PA14_66000 (Putative oxidoreductase) in Pseudomonas aeruginosa [A0A0H2ZHD2]

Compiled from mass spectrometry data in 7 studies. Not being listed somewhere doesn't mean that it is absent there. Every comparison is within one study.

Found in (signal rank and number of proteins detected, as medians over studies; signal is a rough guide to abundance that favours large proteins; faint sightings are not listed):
- cultured cells; #1100 of 2600 (7 studies, 670 to 1700)
- pellicle biofilm; #1100 of 1800 (1 study)

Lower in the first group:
- 24 h carbon starvation (after nitrogen starvation) vs 48 h nitrogen starvation [Pseudomonas aeruginosa UCBPP-PA14 cells in MOPS minimal medium]: 1.6× (n=4)